Sult4a1 – Sulfotransferase 4A1 in Rattus norvegicus

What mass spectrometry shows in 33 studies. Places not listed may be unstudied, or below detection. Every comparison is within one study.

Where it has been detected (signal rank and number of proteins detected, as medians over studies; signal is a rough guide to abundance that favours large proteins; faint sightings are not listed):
- lateral septum  rank 600 of 3800 (1 study)
- medial prefrontal cortex  rank 960 of 4500 (1 study)
- frontal cortex  rank 1100 of 5800 (2 studies, 430 to 1800)
- spinal cord  rank 1200 of 5500 (4 studies, 460 to 1700)
- cerebral cortex  rank 1000 of 3900 (1 study)
- trigeminal ganglion  rank 1200 of 4800 (1 study)
- cerebellar white matter  rank 1300 of 4900 (1 study)
- nucleus accumbens  rank 1600 of 5900 (2 studies, 1300 to 1800)
- hippocampus  rank 1400 of 4600 (8 studies, middle half 1200 to 1800)
- neocortex  rank 1300 of 3300 (1 study)
- cerebellum molecular layer  rank 1700 of 5100 (1 study)
- cultured neuronal cells  rank 1900 of 6300 (1 study)
- cortical neurons  rank 1600 of 4700 (1 study)
- brain  rank 1500 of 3200 (9 studies, middle half 1300 to 1600)
- medial amygdala  rank 2000 of 4500 (1 study)
- neurointermediate lobe of pituitary  rank 3800 of 7400 (2 studies, 3600 to 4100)

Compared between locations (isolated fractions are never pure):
- liver vs brain, in Rattus norvegicus: quantified only in brain (n=8, technical repeats)